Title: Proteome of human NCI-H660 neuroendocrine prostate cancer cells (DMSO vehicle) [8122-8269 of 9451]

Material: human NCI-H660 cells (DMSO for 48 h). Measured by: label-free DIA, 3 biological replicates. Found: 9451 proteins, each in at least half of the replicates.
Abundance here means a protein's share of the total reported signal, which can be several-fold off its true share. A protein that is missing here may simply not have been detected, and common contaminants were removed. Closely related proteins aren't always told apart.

ICOSLG (ICOS ligand): 4.3 ppm; CEP57L1 (Centrosomal protein CEP57L1): 4.3 ppm; DHX32 (Putative pre-mRNA-splicing factor ATP-dependent RNA helicase DHX32): 4.3 ppm; SWSAP1 (ATPase SWSAP1): 4.3 ppm, found in 2 of 3; PPP1R12B (Protein phosphatase 1 regulatory subunit 12B): 4.3 ppm; ANTXR2 (Anthrax toxin receptor 2): 4.3 ppm; ALKBH3 (Alpha-ketoglutarate-dependent dioxygenase alkB homolog 3): 4.3 ppm; NR1D1 (Nuclear receptor subfamily 1 group D member 1): 4.3 ppm; ZNF718 (Zinc finger protein 718): 4.3 ppm; FOXJ2 (Forkhead box protein J2): 4.3 ppm; CEP20 (Centrosomal protein 20): 4.3 ppm; HEXIM1 (Protein HEXIM1): 4.3 ppm; FSAF1 (40S small subunit processome assembly factor 1): 4.3 ppm; VASN (Vasorin): 4.3 ppm; ZCCHC10 (Zinc finger CCHC domain-containing protein 10): 4.3 ppm; THAP7 (THAP domain-containing protein 7): 4.3 ppm, found in 2 of 3; TLR2 (Toll-like receptor 2): 4.3 ppm; PAIP2 (Polyadenylate-binding protein-interacting protein 2): 4.3 ppm; HMGCR (3-hydroxy-3-methylglutaryl-coenzyme A reductase): 4.2 ppm; GPR39 (G-protein coupled receptor 39): 4.2 ppm; TMEM38A (Trimeric intracellular cation channel type A): 4.2 ppm, found in 2 of 3; CMC4 (Cx9C motif-containing protein 4): 4.2 ppm; ME1 (NADP-dependent malic enzyme): 4.2 ppm; CD14 (Monocyte differentiation antigen CD14): 4.2 ppm; SIX4 (Homeobox protein SIX4): 4.2 ppm; BAG4 (BAG family molecular chaperone regulator 4): 4.2 ppm; SORBS2 (Sorbin and SH3 domain-containing protein 2): 4.2 ppm; SGF29 (SAGA-associated factor 29): 4.2 ppm; KBTBD11 (Kelch repeat and BTB domain-containing protein 11): 4.2 ppm; MIEF2 (Mitochondrial dynamics protein MID49): 4.2 ppm.
GLI4 (Zinc finger protein GLI4): 4.2 ppm; ZC3H10 (Zinc finger CCCH domain-containing protein 10): 4.2 ppm; TRDMT1 (tRNA (cytosine(38)-C(5))-methyltransferase): 4.2 ppm; PCDHA10 (Protocadherin alpha-10): 4.2 ppm; BCDIN3D (RNA 5'-monophosphate methyltransferase): 4.2 ppm; PARD6G (Partitioning defective 6 homolog gamma): 4.2 ppm; TRAF3IP1 (TRAF3-interacting protein 1): 4.2 ppm; ZSCAN31 (Zinc finger and SCAN domain-containing protein 31): 4.2 ppm; ZNF581 (Zinc finger protein 581): 4.2 ppm; ADAMTS18 (A disintegrin and metalloproteinase with thrombospondin motifs 18): 4.2 ppm; ZNF239 (Zinc finger protein 239): 4.2 ppm; ZNF10 (Zinc finger protein 10): 4.2 ppm; STYX (Serine/threonine/tyrosine-interacting protein): 4.2 ppm; TMEM242 (Transmembrane protein 242): 4.2 ppm; CA13 (Carbonic anhydrase 13): 4.2 ppm; MEIOC (Meiosis-specific coiled-coil domain-containing protein MEIOC): 4.2 ppm; ZCCHC2 (Zinc finger CCHC domain-containing protein 2): 4.2 ppm; CCDC82 (Coiled-coil domain-containing protein 82): 4.2 ppm; ZFP3 (Zinc finger protein 3 homolog): 4.2 ppm; CCDC91 (Coiled-coil domain-containing protein 91): 4.2 ppm; MASP1 (Mannan-binding lectin serine protease 1): 4.2 ppm; CARNMT1 (Carnosine N-methyltransferase): 4.2 ppm; LCORL (Ligand-dependent nuclear receptor corepressor-like protein): 4.2 ppm; EML5 (Echinoderm microtubule-associated protein-like 5): 4.2 ppm; GMCL1 (Germ cell-less protein-like 1): 4.2 ppm; SYF2 (Pre-mRNA-splicing factor SYF2): 4.2 ppm; SGPP1 (Sphingosine-1-phosphate phosphatase 1): 4.2 ppm; ZNF827 (Zinc finger protein 827): 4.2 ppm; PKP2 (Plakophilin-2): 4.2 ppm; EPHA6 (Ephrin type-A receptor 6): 4.1 ppm.
ENTPD5 (Nucleoside diphosphate phosphatase ENTPD5): 4.1 ppm; REEP2 (Receptor expression-enhancing protein 2): 4.1 ppm; CELF3 (CUGBP Elav-like family member 3): 4.1 ppm; DCUN1D2 (DCN1-like protein 2): 4.1 ppm; ERV3-1 (Endogenous retrovirus group 3 member 1 Env polyprotein): 4.1 ppm; PNMA3 (Paraneoplastic antigen Ma3): 4.1 ppm; RNASEH1 (Ribonuclease H1): 4.1 ppm; CCSER2 (Serine-rich coiled-coil domain-containing protein 2): 4.1 ppm; TMEM131L (Transmembrane protein 131-like): 4.1 ppm; ULK3 (Serine/threonine-protein kinase ULK3): 4.1 ppm; TMEM127 (Transmembrane protein 127): 4.1 ppm; ZNF664 (Zinc finger protein 664): 4.1 ppm; ABHD18 (Protein ABHD18): 4.1 ppm; MIER2 (Mesoderm induction early response protein 2): 4.1 ppm; IKBIP (Inhibitor of nuclear factor kappa-B kinase-interacting protein): 4.1 ppm; SLC19A1 (Reduced folate transporter): 4.1 ppm; HIF1A (Hypoxia-inducible factor 1-alpha): 4.1 ppm; NUDT7 (Peroxisomal coenzyme A diphosphatase NUDT7): 4.1 ppm; FRAS1 (Extracellular matrix organizing protein FRAS1): 4.1 ppm; GDE1 (Glycerophosphodiester phosphodiesterase 1): 4.1 ppm; OXR1 (Oxidation resistance protein 1): 4.1 ppm; STK35 (Serine/threonine-protein kinase 35): 4.1 ppm; KLHL24 (Kelch-like protein 24): 4.1 ppm; PACRGL (PACRG-like protein): 4.1 ppm, found in 2 of 3; ZRANB3 (DNA annealing helicase and endonuclease ZRANB3): 4.1 ppm; BTBD10 (BTB/POZ domain-containing protein 10): 4.1 ppm; RHBDD1 (Rhomboid-related protein 4): 4.1 ppm; PTS (6-pyruvoyl tetrahydrobiopterin synthase): 4.1 ppm; ZNF561 (Zinc finger protein 561): 4.1 ppm; UBOX5 (RING finger protein 37): 4.1 ppm.
CEP290 (Centrosomal protein of 290 kDa): 4.1 ppm; TRPM4 (Transient receptor potential cation channel subfamily M member 4): 4.1 ppm; ZNF483 (Zinc finger protein 483): 4.1 ppm; KLRG2 (Killer cell lectin-like receptor subfamily G member 2): 4.1 ppm; COMMD8 (COMM domain-containing protein 8): 4.1 ppm; DLGAP3 (Disks large-associated protein 3): 4.1 ppm; HOMER3 (Homer protein homolog 3): 4.1 ppm; CDCA3 (Cell division cycle-associated protein 3): 4.1 ppm; KLF16 (Krueppel-like factor 16): 4.1 ppm; ARMCX2 (Armadillo repeat-containing X-linked protein 2): 4.1 ppm; IFT57 (Intraflagellar transport protein 57 homolog): 4.1 ppm; AKNA (Microtubule organization protein AKNA): 4.1 ppm; GORAB (RAB6-interacting golgin): 4.1 ppm; CDPF1 (Cysteine-rich DPF motif domain-containing protein 1): 4.1 ppm; REXO5 (RNA exonuclease 5): 4 ppm; ZFP36L1 (mRNA decay activator protein ZFP36L1): 4 ppm, found in 2 of 3; TNFAIP2 (Tumor necrosis factor alpha-induced protein 2): 4 ppm; DGKD (Diacylglycerol kinase delta): 4 ppm; CNTROB (Centrobin): 4 ppm; TRAK2 (Trafficking kinesin-binding protein 2): 4 ppm; ERBB3 (Receptor tyrosine-protein kinase erbB-3): 4 ppm; C14orf93 (Uncharacterized protein C14orf93): 4 ppm; IDNK (Probable gluconokinase): 4 ppm; GLIPR2 (Golgi-associated plant pathogenesis-related protein 1): 4 ppm; IDS (Iduronate 2-sulfatase): 4 ppm; ING5 (Inhibitor of growth protein 5): 4 ppm; PTPRU (Receptor-type tyrosine-protein phosphatase U): 4 ppm; FOXD1 (Forkhead box protein D1): 4 ppm; MICALL2 (MICAL-like protein 2): 4 ppm; AKT3 (RAC-gamma serine/threonine-protein kinase): 4 ppm.
KLF13 (Krueppel-like factor 13): 4 ppm; ZNF653 (Zinc finger protein 653): 4 ppm; PPP1R13B (Apoptosis-stimulating of p53 protein 1): 4 ppm; TMEM178B (Transmembrane protein 178B): 4 ppm; KLHL8 (Kelch-like protein 8): 4 ppm; ALDOB (Fructose-bisphosphate aldolase B): 4 ppm; NEK2 (Serine/threonine-protein kinase Nek2): 4 ppm; SETD6 (N-lysine methyltransferase SETD6): 4 ppm; PET100 (Protein PET100 homolog, mitochondrial): 4 ppm, found in 2 of 3; ANKS6 (Ankyrin repeat and SAM domain-containing protein 6): 4 ppm; SLC15A1 (Solute carrier family 15 member 1): 4 ppm; THBS4 (Thrombospondin-4): 4 ppm; SIKE1 (Suppressor of IKBKE 1): 4 ppm; CMTM4 (CKLF-like MARVEL transmembrane domain-containing protein 4): 4 ppm; TULP4 (Tubby-related protein 4): 4 ppm; AKIRIN2 (Akirin-2): 3.9 ppm; BRCA2 (Breast cancer type 2 susceptibility protein): 3.9 ppm; ZNF628 (Zinc finger protein 628): 3.9 ppm, found in 2 of 3; TMEM175 (Endosomal/lysosomal proton channel TMEM175): 3.9 ppm; UXT (Protein UXT): 3.9 ppm, found in 2 of 3; GEMIN7 (Gem-associated protein 7): 3.9 ppm; KAT2B (Histone acetyltransferase KAT2B): 3.9 ppm; OGG1 (N-glycosylase/DNA lyase): 3.9 ppm; PHC1 (Polyhomeotic-like protein 1): 3.9 ppm; MACIR (Macrophage immunometabolism regulator): 3.9 ppm; OVOL2 (Transcription factor Ovo-like 2): 3.9 ppm; ALX4 (Homeobox protein aristaless-like 4): 3.9 ppm; GZF1 (GDNF-inducible zinc finger protein 1): 3.9 ppm.